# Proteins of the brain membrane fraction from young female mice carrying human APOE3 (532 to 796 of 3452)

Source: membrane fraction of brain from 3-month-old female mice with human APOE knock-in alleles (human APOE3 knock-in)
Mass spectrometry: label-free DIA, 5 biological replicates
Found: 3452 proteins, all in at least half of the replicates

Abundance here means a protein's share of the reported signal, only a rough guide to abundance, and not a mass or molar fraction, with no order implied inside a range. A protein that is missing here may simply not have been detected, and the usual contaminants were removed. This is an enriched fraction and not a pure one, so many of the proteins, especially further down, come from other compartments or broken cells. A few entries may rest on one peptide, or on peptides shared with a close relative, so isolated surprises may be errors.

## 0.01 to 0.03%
Abi1 (Abl interactor 1) [Q8CBW3]: annotated in: cytoplasm and nucleus; Abi2 (Abl interactor 2) [P62484]: annotated in: cell projection and lamellipodium; Acsbg1 (Long-chain-fatty-acid--CoA ligase ACSBG1) [Q99PU5]: annotated in: cytoplasm and cytoplasmic vesicle; Acsl6 (Long-chain-fatty-acid--CoA ligase 6) [Q91WC3]: annotated in: mitochondrion and peroxisome; Actn4 (Alpha-actinin-4) [P57780]: annotated in: nucleus and cytoplasm; Actr1a (Alpha-centractin) [P61164]: annotated in: cytoplasm and cytoskeleton; Actr3 (Actin-related protein 3) [Q99JY9]: annotated in: cytoplasm and cytoskeleton; Adam22 (Disintegrin and metalloproteinase domain-containing protein 22) [Q9R1V6]: annotated in: cell membrane and cell projection; Adcy5 (Adenylate cyclase type 5) [P84309]: annotated in: cell membrane and cell projection; Afg3l2 (Mitochondrial inner membrane m-AAA protease component AFG3L2) [Q8JZQ2]: annotated in: mitochondrion; Agk (Acylglycerol kinase, mitochondrial) [Q9ESW4]: annotated in: mitochondrion; Aifm1 (Apoptosis-inducing factor 1, mitochondrial) [Q9Z0X1]: annotated in: mitochondrion and cytoplasm; Akap5 (A-kinase anchor protein 5) [D3YVF0]: annotated in: postsynaptic recycling endosome membrane and cell projection; Akr7a2 (Aflatoxin B1 aldehyde reductase member 2) [Q8CG76]: annotated in: mitochondrion and Golgi; Alb (Albumin) [P07724]: annotated in: secreted; Alcam (CD166 antigen) [Q61490]: annotated in: cell membrane and cell projection; Aldh1l1 (Cytosolic 10-formyltetrahydrofolate dehydrogenase) [Q8R0Y6]: annotated in: cytoplasm and cytosol; Aldh2 (Aldehyde dehydrogenase, mitochondrial) [P47738]: annotated in: mitochondrion; Ank3 (Ankyrin-3) [G5E8K5]: annotated in: cytoplasm and cytoskeleton; Anks1b (Ankyrin repeat and sterile alpha motif domain-containing protein 1B) [Q8BIZ1]: annotated in: cytoplasm and nucleus.
Ap1b1 (AP-1 complex subunit beta-1) [O35643]: annotated in: cytoplasmic vesicle and clathrin-coated vesicle membrane; Aqp4 (Aquaporin-4) [P55088]: annotated in: cell membrane and basolateral cell membrane; Arglu1 (Arginine and glutamate-rich protein 1) [Q3UL36]: annotated in: nucleus and chromosome; Arhgap5 (Rho GTPase-activating protein 5) [P97393]: annotated in: cytoplasm and cell membrane; Arl6ip5 (PRA1 family protein 3) [Q8R5J9]: annotated in: endoplasmic reticulum and cell membrane; Arl8a (ADP-ribosylation factor-like protein 8A) [Q8VEH3]: annotated in: late endosome membrane and lysosome; Arpc1a (Actin-related protein 2/3 complex subunit 1A) [Q9R0Q6]: annotated in: cytoplasm and cytoskeleton; Arpc2 (Actin-related protein 2/3 complex subunit 2) [Q9CVB6]: annotated in: cytoplasm and cytoskeleton; Arpc5l (Actin-related protein 2/3 complex subunit 5-like protein) [Q9D898]: annotated in: cytoplasm and cytoskeleton; Atad3a (ATPase family AAA domain-containing protein 3A) [Q925I1]: annotated in: mitochondrion; Atp5mj (ATP synthase F(0) complex subunit j, mitochondrial) [P56379]: annotated in: mitochondrion; Atp8a1 (Phospholipid-transporting ATPase IA) [P70704]: annotated in: cytoplasmic vesicle and secretory vesicle; Bcas1 (Breast carcinoma-amplified sequence 1 homolog) [Q80YN3]: annotated in: cytoplasm; Bsg (Basigin) [P18572]: annotated in: cell membrane and photoreceptor inner segment; C1qbp (Complement component 1 Q subcomponent-binding protein, mitochondrial) [O35658]: annotated in: mitochondrion and nucleus; Ca2 (Carbonic anhydrase 2) [P00920]: annotated in: cytoplasm and cell membrane; Cadm1 (Cell adhesion molecule 1) [Q8R5M8]: annotated in: cell membrane and synaptic cell membrane; Cadps (Calcium-dependent secretion activator 1) [Q80TJ1]: annotated in: synapse and cytoplasmic vesicle; Camkv (CaM kinase-like vesicle-associated protein) [Q3UHL1]: annotated in: cell membrane and cytoplasmic vesicle membrane; Cand1 (Cullin-associated NEDD8-dissociated protein 1) [Q6ZQ38]: annotated in: cytoplasm and nucleus.
Caskin1 (Caskin-1) [Q6P9K8]: annotated in: cytoplasm; Cct2 (T-complex protein 1 subunit beta) [P80314]: annotated in: cytoplasm; Cct3 (T-complex protein 1 subunit gamma) [P80318]: annotated in: cytoplasm; Cct4 (T-complex protein 1 subunit delta) [P80315]: annotated in: cytoplasm and melanosome; Cct5 (T-complex protein 1 subunit epsilon) [P80316]: annotated in: cytoplasm and cytoskeleton; Cct6a (T-complex protein 1 subunit zeta) [P80317]: annotated in: cytoplasm; Cct8 (T-complex protein 1 subunit theta) [P42932]: annotated in: cytoplasm and cytoskeleton; Cd200 (OX-2 membrane glycoprotein) [O54901]: annotated in: cell membrane; Cdh2 (Cadherin-2) [P15116]: annotated in: cell membrane and sarcolemma; Cdipt (CDP-diacylglycerol--inositol 3-phosphatidyltransferase) [Q8VDP6]: annotated in: endoplasmic reticulum and cell membrane; Cds2 (Phosphatidate cytidylyltransferase 2) [Q99L43]: annotated in: endoplasmic reticulum; Cenpv (Centromere protein V) [Q9CXS4]: annotated in: chromosome and centromere; Chchd3 (MICOS complex subunit Mic19) [Q9CRB9]: annotated in: mitochondrion and cytoplasm; Ckap5 (Cytoskeleton-associated protein 5) [A2AGT5]: annotated in: cytoplasm and cytoskeleton; Clta (Clathrin light chain A) [O08585]: annotated in: cytoplasmic vesicle membrane and membrane; Cnrip1 (CB1 cannabinoid receptor-interacting protein 1) [Q5M8N0]; Col4a2 (Collagen alpha-2(IV) chain) [P08122]: annotated in: secreted and extracellular space; Coro1a (Coronin-1A) [O89053]: annotated in: cytoplasm and cytoskeleton; Coro1c (Coronin-1C) [Q9WUM4]: annotated in: cell membrane and cell projection; Coro2b (Coronin-2B) [Q8BH44]: annotated in: cytoplasm and cytoskeleton.
Cox6c (Cytochrome c oxidase subunit 6C) [Q9CPQ1]: annotated in: mitochondrion; Cox7a2 (Cytochrome c oxidase subunit 7A2, mitochondrial) [P48771]: annotated in: mitochondrion; Cryab (Alpha-crystallin B chain) [P23927]: annotated in: cytoplasm and cytosol; Csrp1 (Cysteine and glycine-rich protein 1) [P97315]: annotated in: nucleus; Ctnnb1 (Catenin beta-1) [Q02248]: annotated in: cytoplasm and nucleus; Ctnnd2 (Catenin delta-2) [O35927]: annotated in: nucleus and cell junction; Cttn (Src substrate cortactin) [Q60598]: annotated in: cytoplasm and cytoskeleton; Cyb5r3 (NADH-cytochrome b5 reductase 3) [Q9DCN2]: annotated in: endoplasmic reticulum and mitochondrion; Cyp46a1 (Cholesterol 24-hydroxylase) [Q9WVK8]: annotated in: endoplasmic reticulum and microsome membrane; Dbn1 (Drebrin) [Q9QXS6]: annotated in: cytoplasm and cell projection; Dctn2 (Dynactin subunit 2) [Q99KJ8]: annotated in: cytoplasm and cytoskeleton; Ddx3x (ATP-dependent RNA helicase DDX3X) [Q62167]: annotated in: cell membrane and nucleus; Dlg1 (Disks large homolog 1) [Q811D0]: annotated in: cell membrane and basolateral cell membrane; Dlg2 (Disks large homolog 2) [Q91XM9]: annotated in: cell membrane and postsynaptic density; Dmtn (Dematin) [Q9WV69]: annotated in: cytoplasm and cytosol; Dmxl2 (DmX-like protein 2) [Q8BPN8]: annotated in: cytoplasmic vesicle and secretory vesicle; Dnajc5 (DnaJ homolog subfamily C member 5) [P60904]: annotated in: cytoplasm and cytosol; Dnajc6 (Auxilin) [Q80TZ3]: annotated in: cytoplasmic vesicle and clathrin-coated vesicle; Dynlrb1 (Dynein light chain roadblock-type 1) [P62627]: annotated in: cytoplasm and cytoskeleton; Echs1 (Enoyl-CoA hydratase, mitochondrial) [Q8BH95]: annotated in: mitochondrion.
Eef1b (Elongation factor 1-beta) [O70251]; Eef1g (Elongation factor 1-gamma) [Q9D8N0]; Eef2 (Elongation factor 2) [P58252]: annotated in: cytoplasm and nucleus; Ehd3 (EH domain-containing protein 3) [Q9QXY6]: annotated in: recycling endosome membrane and cell membrane; Eif4h (Eukaryotic translation initiation factor 4H) [Q9WUK2]: annotated in: cytoplasm and perinuclear region; Elavl1 (ELAV-like protein 1) [P70372]: annotated in: cytoplasm and nucleus; Enpp6 (Glycerophosphocholine cholinephosphodiesterase ENPP6) [Q8BGN3]: annotated in: cell membrane; Epb41l2 (Band 4.1-like protein 2) [O70318]: annotated in: cytoplasm and cytoskeleton; Epha4 (Ephrin type-A receptor 4) [Q03137]: annotated in: cell membrane and cell projection; Erc2 (ERC protein 2) [Q6PH08]: annotated in: cytoplasm and synapse; Etfb (Electron transfer flavoprotein subunit beta) [Q9DCW4]: annotated in: mitochondrion; Ezr (Ezrin) [P26040]: annotated in: apical cell membrane and cell projection; Fam162a (Protein FAM162A) [Q9D6U8]: annotated in: mitochondrion; Fbxo2 (F-box only protein 2) [Q80UW2]: annotated in: cytoplasm and microsome membrane; Fkbp2 (Peptidyl-prolyl cis-trans isomerase FKBP2) [P45878]: annotated in: endoplasmic reticulum; Flot1 (Flotillin-1) [O08917]: annotated in: cell membrane and endosome; Flot2 (Flotillin-2) [Q60634]: annotated in: cell membrane and membrane; Fxyd6 (FXYD domain-containing ion transport regulator 6) [Q9D164]: annotated in: cell membrane; Fxyd7 (FXYD domain-containing ion transport regulator 7) [P59648]: annotated in: cell membrane; Gabrb2 (Gamma-aminobutyric acid receptor subunit beta-2) [P63137]: annotated in: postsynaptic cell membrane and cell membrane.
Ganab (Neutral alpha-glucosidase AB) [Q8BHN3]: annotated in: endoplasmic reticulum and Golgi; Gda (Guanine deaminase) [Q9R111]; Git1 (ARF GTPase-activating protein GIT1) [Q68FF6]: annotated in: cytoplasm and presynapse; Gk (Glycerol kinase) [Q64516]: annotated in: mitochondrion and nucleus; Gnai3 (Guanine nucleotide-binding protein G(i) subunit alpha-3) [Q9DC51]: annotated in: cytoplasm and cell membrane; Gnal (Guanine nucleotide-binding protein G(olf) subunit alpha) [Q8CGK7]: annotated in: cell membrane; Gng3 (Guanine nucleotide-binding protein G(I)/G(S)/G(O) subunit gamma-3) [P63216]: annotated in: cell membrane; Gpi (Glucose-6-phosphate isomerase) [P06745]: annotated in: cytoplasm and secreted; Gpr158 (Metabotropic glycine receptor) [Q8C419]: annotated in: cell membrane and postsynaptic cell membrane; Gprin1 (G protein-regulated inducer of neurite outgrowth 1) [Q3UNH4]: annotated in: cell membrane and cell projection; Gria1 (Glutamate receptor 1) [P23818]: annotated in: cell membrane and endoplasmic reticulum; Grin1 (Glutamate receptor ionotropic, NMDA 1) [P35438]: annotated in: cell membrane and postsynaptic cell membrane; Gstm1 (Glutathione S-transferase Mu 1) [P10649]: annotated in: cytoplasm; Hcn2 (Potassium/sodium hyperpolarization-activated cyclic nucleotide-gated channel 2) [O88703]: annotated in: cell membrane; Hdgf (Hepatoma-derived growth factor) [P51859]: annotated in: nucleus and cytoplasm; Hibadh (3-hydroxyisobutyrate dehydrogenase, mitochondrial) [Q99L13]: annotated in: mitochondrion; Hint1 (Adenosine 5'-monophosphoramidase HINT1) [P70349]: annotated in: cytoplasm and nucleus; Hmox2 (Heme oxygenase 2) [O70252]: annotated in: microsome membrane and endoplasmic reticulum; Hnrnpa0 (Heterogeneous nuclear ribonucleoprotein A0) [Q9CX86]: annotated in: nucleus; Hnrnph2 (Heterogeneous nuclear ribonucleoprotein H2) [P70333]: annotated in: nucleus and nucleoplasm.
Hnrnpl (Heterogeneous nuclear ribonucleoprotein L) [Q8R081]: annotated in: nucleus and nucleoplasm; Hnrnpul2 (Heterogeneous nuclear ribonucleoprotein U-like protein 2) [Q00PI9]: annotated in: nucleus; Homer1 (Homer protein homolog 1) [Q9Z2Y3]: annotated in: cytoplasm and postsynaptic density; Hsd17b10 (3-hydroxyacyl-CoA dehydrogenase type-2) [O08756]: annotated in: mitochondrion; Hsp90b1 (Endoplasmin) [P08113]: annotated in: endoplasmic reticulum and sarcoplasmic reticulum lumen; Hspa4 (Heat shock 70 kDa protein 4) [Q61316]: annotated in: cytoplasm; Hspa4l (Heat shock 70 kDa protein 4L) [P48722]: annotated in: cytoplasm and nucleus; Icam5 (Intercellular adhesion molecule 5) [Q60625]: annotated in: membrane; Iqsec1 (IQ motif and SEC7 domain-containing protein 1) [Q8R0S2]: annotated in: cytoplasm and nucleus; Kalrn (Kalirin) [A2CG49]: annotated in: cytoplasm and cytoskeleton; Kcna2 (Potassium voltage-gated channel subfamily A member 2) [P63141]: annotated in: cell membrane and membrane; Kcnab2 (Voltage-gated potassium channel subunit beta-2) [P62482]: annotated in: cytoplasm and membrane; Kctd12 (BTB/POZ domain-containing protein KCTD12) [Q6WVG3]: annotated in: presynaptic cell membrane and postsynaptic cell membrane; Kif2a (Kinesin-like protein KIF2A) [P28740]: annotated in: cytoplasm and cytoskeleton; L1cam (Neural cell adhesion molecule L1) [P11627]: annotated in: cell membrane and cell projection; Lancl2 (LanC-like protein 2) [Q9JJK2]: annotated in: nucleus and cytoplasm; Lasp1 (LIM and SH3 domain protein 1) [Q61792]: annotated in: cytoplasm and cell cortex; Lgi3 (Leucine-rich repeat LGI family member 3) [Q8K406]: annotated in: secreted and cytoplasmic vesicle; Lmnb1 (Lamin-B1) [P14733]: annotated in: nucleus; Lmnb2 (Lamin-B2) [P21619]: annotated in: nucleus.
Lonp1 (Lon protease homolog, mitochondrial) [Q8CGK3]: annotated in: mitochondrion; Lrrc4b (Leucine-rich repeat-containing protein 4B) [P0C192]: annotated in: membrane and presynaptic cell membrane; Lrrc59 (Leucine-rich repeat-containing protein 59) [Q922Q8]: annotated in: microsome membrane and endoplasmic reticulum; Macroh2a2 (Core histone macro-H2A.2) [Q8CCK0]: annotated in: nucleus and chromosome; Map4 (Microtubule-associated protein 4) [P27546]: annotated in: cytoplasm and cytoskeleton; Mccc1 (Methylcrotonoyl-CoA carboxylase subunit alpha, mitochondrial) [Q99MR8]: annotated in: mitochondrion; Mcu (Calcium uniporter protein, mitochondrial) [Q3UMR5]: annotated in: mitochondrion; Mecp2 (Methyl-CpG-binding protein 2) [Q9Z2D6]: annotated in: nucleus; Mpp2 (MAGUK p55 subfamily member 2) [Q9WV34]: annotated in: cell projection and dendrite; Mtco1 (Cytochrome c oxidase subunit 1) [P00397]: annotated in: mitochondrion; Myef2 (Myelin expression factor 2) [Q8C854]: annotated in: nucleus; Myh9 (Myosin-9) [Q8VDD5]: annotated in: cytoplasm and cytoskeleton; Myl4 (Myosin light chain 4) [P09541]; Nckap1 (Nck-associated protein 1) [P28660]: annotated in: cell membrane and cell projection; Ndrg1 (Protein NDRG1) [Q62433]: annotated in: cytoplasm and cytosol; Ndufa5 (NADH dehydrogenase [ubiquinone] 1 alpha subcomplex subunit 5) [Q9CPP6]: annotated in: mitochondrion; Ndufb7 (NADH dehydrogenase [ubiquinone] 1 beta subcomplex subunit 7) [Q9CR61]: annotated in: mitochondrion; Ndufs6 (NADH dehydrogenase [ubiquinone] iron-sulfur protein 6, mitochondrial) [P52503]: annotated in: mitochondrion; Ndufv3 (NADH dehydrogenase [ubiquinone] flavoprotein 3, mitochondrial) [Q8BK30]: annotated in: mitochondrion; Nherf1 (Na(+)/H(+) exchange regulatory cofactor NHE-RF1) [P70441]: annotated in: cytoplasm and apical cell membrane.
Nlgn2 (Neuroligin-2) [Q69ZK9]: annotated in: cell membrane and postsynaptic cell membrane; Nono (Non-POU domain-containing octamer-binding protein) [Q99K48]: annotated in: nucleus and nucleolus; Npm1 (Nucleophosmin) [Q61937]: annotated in: nucleus and nucleolus; Nptx1 (Neuronal pentraxin-1) [Q62443]: annotated in: secreted and cytoplasmic vesicle; Otub1 (Ubiquitin thioesterase OTUB1) [Q7TQI3]: annotated in: cytoplasm; Pabpc1 (Polyadenylate-binding protein 1) [P29341]: annotated in: cytoplasm and stress granule; Park7 (Parkinson disease protein 7 homolog) [Q99LX0]: annotated in: cell membrane and cytoplasm; Pcbp1 (Poly(rC)-binding protein 1) [P60335]: annotated in: nucleus and cytoplasm; Pcbp2 (Poly(rC)-binding protein 2) [Q61990]: annotated in: nucleus and cytoplasm; Pcp4 (Calmodulin regulator protein PCP4) [P63054]; Pde2a (cGMP-dependent 3',5'-cyclic phosphodiesterase) [Q922S4]: annotated in: cytoplasm and mitochondrion; Pdk3 ([Pyruvate dehydrogenase (acetyl-transferring)] kinase isozyme 3, mitochondrial) [Q922H2]: annotated in: mitochondrion; Pdxk (Pyridoxal kinase) [Q8K183]: annotated in: cytoplasm and cytosol; Pex5l (PEX5-related protein) [Q8C437]: annotated in: cytoplasm and membrane; Pfkp (ATP-dependent 6-phosphofructokinase, platelet type) [Q9WUA3]: annotated in: cytoplasm; Phf24 (PHD finger protein 24) [Q80TL4]; Phgdh (D-3-phosphoglycerate dehydrogenase) [Q61753]; Plcb1 (1-phosphatidylinositol 4,5-bisphosphate phosphodiesterase beta-1) [Q9Z1B3]: annotated in: nucleus and cytoplasm; Ppib (Peptidyl-prolyl cis-trans isomerase B) [P24369]: annotated in: endoplasmic reticulum and melanosome; Ppp1ca (Serine/threonine-protein phosphatase PP1-alpha catalytic subunit) [P62137]: annotated in: cytoplasm and nucleus.
Ppp1cb (Serine/threonine-protein phosphatase PP1-beta catalytic subunit) [P62141]: annotated in: cytoplasm and nucleus; Ppp1r9b (Neurabin-2) [Q6R891]: annotated in: cytoplasm and cytoskeleton; Ppp3cb (Serine/threonine-protein phosphatase 2B catalytic subunit beta isoform) [P48453]: annotated in: cytoplasm; Praf2 (PRA1 family protein 2) [Q9JIG8]: annotated in: endosome membrane; Prrt1 (Proline-rich transmembrane protein 1) [O35449]: annotated in: cell membrane and synapse; Prss33 (Serine protease 33) [Q80WM7]: annotated in: secreted; Psd3 (PH and SEC7 domain-containing protein 3) [Q2PFD7]: annotated in: cell membrane and cell projection; Ptprd (Receptor-type tyrosine-protein phosphatase delta) [Q64487]: annotated in: membrane; Rab18 (Ras-related protein Rab-18) [P35293]: annotated in: endoplasmic reticulum and Golgi; Rab1b (Ras-related protein Rab-1B) [Q9D1G1]: annotated in: cytoplasm and membrane; Rab3d (Ras-related protein Rab-3D) [P35276]: annotated in: cell membrane; Rab6b (Ras-related protein Rab-6B) [P61294]: annotated in: Golgi and endoplasmic reticulum; Rabl3 (Rab-like protein 3) [Q9D4V7]; Rack1 (Small ribosomal subunit protein RACK1) [P68040]: annotated in: cell membrane and cytoplasm; Rap2a (Ras-related protein Rap-2a) [Q80ZJ1]: annotated in: midbody and cell projection; Rasal1 (RasGAP-activating-like protein 1) [Q9Z268]; Rgs7 (Regulator of G-protein signaling 7) [O54829]: annotated in: cytoplasm and cytosol; Rhoa (Transforming protein RhoA) [Q9QUI0]: annotated in: cell membrane and cytoplasm; Rhob (Rho-related GTP-binding protein RhoB) [P62746]: annotated in: late endosome membrane and cell membrane; Rhog (Rho-related GTP-binding protein RhoG) [P84096]: annotated in: cell membrane.
Rhot1 (Mitochondrial Rho GTPase 1) [Q8BG51]: annotated in: mitochondrion; Rogdi (Protein rogdi homolog) [Q3TDK6]: annotated in: nucleus and presynapse; Rpl10a (Large ribosomal subunit protein uL1) [P53026]: annotated in: cytoplasm; Rpl11 (Large ribosomal subunit protein uL5) [Q9CXW4]: annotated in: nucleus and nucleolus; Rpl12 (Large ribosomal subunit protein uL11) [P35979]: annotated in: cytoplasm; Rpl17 (Large ribosomal subunit protein uL22) [Q9CPR4]: annotated in: cytoplasm; Rpl24 (Large ribosomal subunit protein eL24) [Q8BP67]: annotated in: cytoplasm; Rpl26 (Large ribosomal subunit protein uL24) [P61255]: annotated in: cytoplasm; Rpl27 (Large ribosomal subunit protein eL27) [P61358]: annotated in: cytoplasm and cytosol; Rpl31 (Large ribosomal subunit protein eL31) [P62900]: annotated in: cytoplasm; Rpl32 (Large ribosomal subunit protein eL32) [P62911]: annotated in: cytoplasm; Rpl7a (Large ribosomal subunit protein eL8) [P12970]: annotated in: cytoplasm; Rpn1 (Dolichyl-diphosphooligosaccharide--protein glycosyltransferase subunit 1) [Q91YQ5]: annotated in: endoplasmic reticulum; Rps13 (Small ribosomal subunit protein uS15) [P62301]: annotated in: cytoplasm and nucleus; Rps14 (Small ribosomal subunit protein uS11) [P62264]: annotated in: cytoplasm and nucleus; Rps2 (Small ribosomal subunit protein uS5) [P25444]: annotated in: cytoplasm and nucleus; Rps3a (Small ribosomal subunit protein eS1) [P97351]: annotated in: cytoplasm and nucleus; Rps6 (Small ribosomal subunit protein eS6) [P62754]: annotated in: cytoplasm and nucleus; Rps7 (Small ribosomal subunit protein eS7) [P62082]: annotated in: cytoplasm and cytoskeleton; Rps9 (Small ribosomal subunit protein uS4) [Q6ZWN5]: annotated in: cytoplasm and nucleus.
S100b (Protein S100-B) [P50114]: annotated in: cytoplasm and nucleus; Scamp1 (Secretory carrier-associated membrane protein 1) [Q8K021]: annotated in: Golgi and recycling endosome membrane; Septin2 (Septin-2) [P42208]: annotated in: cytoplasm and cytoskeleton; Septin9 (Septin-9) [Q80UG5]: annotated in: cytoplasm and cytoskeleton; Sfpq (Splicing factor, proline- and glutamine-rich) [Q8VIJ6]: annotated in: nucleus and cytoplasm; Sgip1 (SH3-containing GRB2-like protein 3-interacting protein 1) [Q8VD37]: annotated in: membrane and clathrin-coated pit; Sh3glb2 (Endophilin-B2) [Q8R3V5]: annotated in: cytoplasm; Shank3 (SH3 and multiple ankyrin repeat domains protein 3) [Q4ACU6]: annotated in: cytoplasm and synapse; Skp1 (S-phase kinase-associated protein 1) [Q9WTX5]; Slc1a4 (Neutral amino acid transporter A) [O35874]: annotated in: membrane and melanosome; Slc24a2 (Sodium/potassium/calcium exchanger 2) [Q8BUN9]: annotated in: cell membrane; Slc25a20 (Mitochondrial carnitine/acylcarnitine carrier protein) [Q9Z2Z6]: annotated in: mitochondrion; Slc25a23 (Mitochondrial adenyl nucleotide antiporter SLC25A23) [Q6GQS1]: annotated in: mitochondrion; Slc30a3 (Probable proton-coupled zinc antiporter SLC30A3) [P97441]: annotated in: cytoplasmic vesicle and secretory vesicle; Slc44a1 (Choline transporter-like protein 1) [Q6X893]: annotated in: cell membrane and mitochondrion; Slc6a17 (Sodium-dependent neutral amino acid transporter SLC6A17) [Q8BJI1]: annotated in: cytoplasmic vesicle and secretory vesicle; Slc8a1 (Sodium/calcium exchanger 1) [P70414]: annotated in: cell membrane; Snap23 (Synaptosomal-associated protein 23) [O09044]: annotated in: cell membrane and synapse; Snrpd3 (Small nuclear ribonucleoprotein Sm D3) [P62320]: annotated in: cytoplasm and cytosol; Snrpe (Small nuclear ribonucleoprotein E) [P62305]: annotated in: cytoplasm and cytosol.
Srcin1 (SRC kinase signaling inhibitor 1) [Q9QWI6]: annotated in: cytoplasm and cytoskeleton; Srsf1 (Serine/arginine-rich splicing factor 1) [Q6PDM2]: annotated in: cytoplasm and nucleus; Srsf5 (Serine/arginine-rich splicing factor 5) [O35326]: annotated in: nucleus; Srsf7 (Serine/arginine-rich splicing factor 7) [Q8BL97]: annotated in: nucleus and cytoplasm; Stip1 (Stress-induced-phosphoprotein 1) [Q60864]: annotated in: cytoplasm and nucleus; Stmn1 (Stathmin) [P54227]: annotated in: cytoplasm and cytoskeleton; Stx7 (Syntaxin-7) [O70439]: annotated in: early endosome membrane; Stxbp2 (Syntaxin-binding protein 2) [Q64324]; Syncrip (Heterogeneous nuclear ribonucleoprotein Q) [Q7TMK9]: annotated in: nucleus and nucleoplasm; Synj1 (Synaptojanin-1) [Q8CHC4]: annotated in: cytoplasm and perinuclear region; Tardbp (TAR DNA-binding protein 43) [Q921F2]: annotated in: nucleus and cytoplasm; Tkt (Transketolase) [P40142]; Tln2 (Talin-2) [Q71LX4]: annotated in: cytoplasm and cell junction; Tmem11 (Transmembrane protein 11, mitochondrial) [Q8BK08]: annotated in: mitochondrion; Tmem33 (Transmembrane protein 33) [Q9CR67]: annotated in: endoplasmic reticulum and melanosome; Tmod2 (Tropomodulin-2) [Q9JKK7]: annotated in: cytoplasm and cytoskeleton; Tmpo (Lamina-associated polypeptide 2, isoforms beta/delta/epsilon/gamma) [Q61029]: annotated in: nucleus and chromosome; Tspan7 (Tetraspanin-7) [Q62283]: annotated in: membrane; Ttn (Titin) [A2ASS6]: annotated in: cytoplasm and nucleus; Txn (Thioredoxin) [P10639]: annotated in: nucleus and cytoplasm.
Usp5 (Ubiquitin carboxyl-terminal hydrolase 5) [P56399]: annotated in: cytoplasm and stress granule; Vapb (Vesicle-associated membrane protein-associated protein B) [Q9QY76]: annotated in: endoplasmic reticulum; Vat1 (Synaptic vesicle membrane protein VAT-1 homolog) [Q62465]: annotated in: cytoplasm and mitochondrion; Vcan (Versican core protein) [Q62059]: annotated in: secreted and extracellular space; Vps35 (Vacuolar protein sorting-associated protein 35) [Q9EQH3]: annotated in: cytoplasm and membrane.